Sus scrofa RTN4 (Reticulon)

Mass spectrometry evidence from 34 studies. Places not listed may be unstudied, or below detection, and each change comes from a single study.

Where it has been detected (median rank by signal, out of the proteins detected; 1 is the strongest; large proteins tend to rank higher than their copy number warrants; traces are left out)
longissimus dorsi muscle  no. 130 of 5100 (1 study)
glomerulus  no. 72 of 1400 (1 study)
lung  no. 140 of 4600 (1 study)
artery  no. 100 of 2100 (1 study)
caudate nucleus  no. 160 of 5100 (1 study)
cerebral cortex  no. 180 of 4600 (1 study)
pituitary gland  no. 220 of 6400 (1 study)
breast  no. 170 of 2200 (1 study)
pancreatic ductal organoids  no. 380 of 8300 (1 study)
anterior pituitary cells  no. 420 of 6400 (1 study)
skeletal muscle  no. 230 of 1900 (2 studies, 180 to 280)
heart  no. 190 of 1400 (1 study)
heart  no. 280 of 2400 (1 study)
fermented sausage (Sus scrofa with Lactococcus lactis)  no. 280 of 1900 (1 study)
endometrium  no. 480 of 5100 (1 study)
kidney  no. 550 of 3300 (1 study)
liver  no. 590 of 3700 (2 studies, 470 to 710)
IPEC-J2 cells  no. 500 of 2000 (1 study)
IPEC-J2 cells (Sus scrofa with Salmonella enterica)  no. 530 of 2100 (1 study)
vocal fold  no. 500 of 1600 (1 study)
lung lower lobe  no. 730 of 3200 (1 study)
lung upper lobe  no. 720 of 2900 (1 study)
heart left ventricle  no. 680 of 2400 (2 studies, 570 to 800)
skeletal muscle  no. 400 of 780 (1 study)
pancreas  no. 1200 of 6500 (2 studies, 1100 to 1400)
stomach pylorus  no. 900 of 3000 (1 study)
airway leukocytes  no. 810 of 2400 (1 study)
duodenum  no. 1000 of 3500 (1 study)
lung  no. 1200 of 4200 (2 studies, 1000 to 1400)
cecum  no. 1200 of 3500 (1 study)
small intestine submucosa  no. 760 of 1300 (1 study)
proximal colon  no. 1400 of 3500 (1 study)
jejunum  no. 1500 of 3500 (1 study)
distal colon  no. 1400 of 3200 (1 study)
ileum  no. 1600 of 3300 (1 study)
granulosa cells  no. 1900 of 3700 (2 studies, 1100 to 2800)
peripheral blood mononuclear cells  no. 1800 of 2800 (1 study)
right ventricle  no. 2700 of 5000 (1 study)
left atrium  no. 2800 of 5200 (1 study)
left ventricle  no. 3200 of 5000 (1 study)
right atrium  no. 3400 of 5200 (1 study)

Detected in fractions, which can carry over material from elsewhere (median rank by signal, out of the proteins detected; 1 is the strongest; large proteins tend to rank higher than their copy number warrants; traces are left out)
artery, decellularized extracellular matrix  no. 80 of 2400 (1 study)
breast, decellularized extracellular matrix  no. 190 of 1300 (1 study)
liver, microsomes  no. 340 of 1600 (1 study)
gastric parietal cells, stimulation-associated vesicles  no. 500 of 2400 (1 study)
gastric parietal cells, tubulovesicles  no. 600 of 2400 (1 study)

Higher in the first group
240 days vs 60 days of age, in backfat of Ningxiang barrow pigs: 1.5-fold (n=3)